# 2'-Deoxyadenosine 5'-monophosphate

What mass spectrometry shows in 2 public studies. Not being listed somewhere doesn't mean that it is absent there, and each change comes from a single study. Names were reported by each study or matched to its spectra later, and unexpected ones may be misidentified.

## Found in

• red blood cells (Homo sapiens with Babesia divergens)  1 study
• leaf (Oryza sativa)  1 study

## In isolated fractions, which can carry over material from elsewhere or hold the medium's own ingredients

• erythrocyte culture medium, culture medium (Homo sapiens with Babesia divergens)  1 study

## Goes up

• culture supernatant of human A+ erythrocyte cultures; Babesia divergens infection vs uninfected: quantified only in Infected medium (n=5)
• human A+ erythrocyte cultures (pellets); Babesia divergens infection vs uninfected: quantified only in Infected RBC (n=3)